## Serine carboxypeptidase ctsa-1.2 (ctsa-1.2) in Caenorhabditis elegans [P52715]

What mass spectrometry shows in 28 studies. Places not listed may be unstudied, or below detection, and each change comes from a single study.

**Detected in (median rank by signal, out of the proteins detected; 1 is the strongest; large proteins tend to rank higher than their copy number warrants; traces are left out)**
  larva; no. 490 of 3300 (1 study)
  intestine; no. 420 of 2100 (1 study)
  young adult; no. 670 of 5200 (2 studies, 550 to 780)
  whole body; no. 730 of 5100 (8 studies, middle half 530 to 970)
  L4 larva; no. 780 of 3800 (2 studies, 660 to 890)
  whole animal; no. 950 of 4700 (4 studies, 420 to 1800)
  whole worm; no. 560 of 1400 (1 study)
  whole organism; no. 1100 of 4100 (6 studies, 610 to 1700)
  gravid adult; no. 1500 of 3400 (1 study)
  adult worm; no. 1300 of 2100 (1 study)
  gonad; no. 1500 of 2500 (1 study)

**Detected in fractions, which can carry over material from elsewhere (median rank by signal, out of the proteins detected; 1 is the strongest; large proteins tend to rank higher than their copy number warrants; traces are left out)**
  L4 larva, mitochondria; no. 1500 of 5900 (1 study)

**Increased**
  L3 larvae (exiting dauer) vs dauer larvae — whole daf-2(e1370) mutant Caenorhabditis elegans larvae — 25x (n=3)
  added Sip1 vs no added chaperone — insoluble fraction of lysate from non-synchronized hsp-17 deletion Caenorhabditis elegans heated at 37 °C — 2x (n=4)
  daf-2(e1370) vs wild type, both at day 15 of adulthood — whole adult C. elegans worms — 5x (n=4)

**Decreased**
  adult day 10 vs adult day 5 — single whole adult Caenorhabditis elegans worms — 1.7x (n=10)
  tent-5(tm3504) mutant vs wild type — whole L4 larvae of Caenorhabditis elegans — 2.2x (n=8)
  ufd-3 mutant vs wild type — whole Caenorhabditis elegans worms — 1.7x (n=3)
  day 15 vs day 1 of adulthood, wild type — whole adult C. elegans worms — 9.8x (n=4)
  ncl-1 RNAi vs control RNAi at adult day 2 — whole adult Caenorhabditis elegans worms fed E. coli HT115 — 2.1x (n=5)
  adult day 12 vs adult day 2, both control RNAi — whole adult Caenorhabditis elegans worms fed E. coli HT115 — 7.4x (n=5)
  200 µg/mL silica nanoparticles vs water mock control — whole 4-day-old adult Caenorhabditis elegans EG1285 unc-47p::GFP GABAergic reporter worms — 4.3x (n=6)
  cisplatin (300 ug/ml, 6 h) vs untreated — 1-day-old adult Caenorhabditis elegans wild-type worms — 1.4x (n=4)
  cisplatin (300 ug/ml, 6 h) vs untreated, in sek-1 mutants — 1-day-old adult Caenorhabditis elegans sek-1 mutant worms — 2.3x (n=4)

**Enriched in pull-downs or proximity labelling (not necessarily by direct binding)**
  UNC-45-miniTurbo proximity labelling vs muscle cytosolic TurboID — streptavidin pull-downs from young adult Caenorhabditis elegans with transgenes expressed in body wall muscle — quantified only in UNC-45 miniTurbo (n=5)

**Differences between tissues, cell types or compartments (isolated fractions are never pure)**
  gonad vs intestine, single-worm tissue — Caenorhabditis elegans — 10x lower (n=6)
  gonad vs intestine, tissue pooled from five worms — Caenorhabditis elegans — 13x lower (n=4)
  gonad vs intestine — Caenorhabditis elegans — 8.6x lower (n=3)